col-19, Cuticle collagen 19 in Caenorhabditis elegans

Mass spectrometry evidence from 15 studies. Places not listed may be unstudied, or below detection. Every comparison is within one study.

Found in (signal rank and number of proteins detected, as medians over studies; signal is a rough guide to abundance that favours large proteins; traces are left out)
whole body; rank 1300 of 5200 (4 studies, 990 to 2300)
adult worm; rank 1000 of 2100 (1 study)
gravid adult; rank 1500 of 3400 (1 study)
whole animal; rank 1900 of 5000 (3 studies, 1500 to 3200)
young adult; rank 2400 of 5400 (1 study)
whole organism; rank 2700 of 4500 (3 studies, 200 to 2900)

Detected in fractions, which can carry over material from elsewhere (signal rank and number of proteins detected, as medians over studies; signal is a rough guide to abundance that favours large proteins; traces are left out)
whole animal, polysomes; rank 770 of 2900 (1 study)

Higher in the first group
single whole adult Caenorhabditis elegans worms; adult day 10 vs adult day 5: 1.8× (n=10)
whole Caenorhabditis elegans worms; ufd-3 mutant vs wild type: 1.8× (n=3)
whole 4-day-old adult Caenorhabditis elegans EG1285 unc-47p::GFP GABAergic reporter worms; 200 µg/mL silica nanoparticles vs water mock control: 3.9× (n=6)

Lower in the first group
1-day-old adult Caenorhabditis elegans wild-type worms; cisplatin (300 ug/ml, 6 h) vs untreated: 2.2× (n=4)
1-day-old adult Caenorhabditis elegans sek-1 mutant worms; cisplatin (300 ug/ml, 6 h) vs untreated, in sek-1 mutants: 3.3× (n=4)